**HDAC8 (Histone deacetylase), Gallus gallus [F1NFY6]**

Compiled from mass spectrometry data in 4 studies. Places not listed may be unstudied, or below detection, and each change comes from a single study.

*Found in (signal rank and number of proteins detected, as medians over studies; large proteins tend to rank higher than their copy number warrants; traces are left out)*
* DT40 cells	rank 3100 of 5100 (2 studies, 2600 to 3700)
* midbrain	rank 3900 of 5800 (1 study)

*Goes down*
* day 6 vs day 1 of chondrogenic culture [chondrogenic micromass cultures from chicken embryonic limb bud chondroprogenitor cells]: 2-fold (n=3)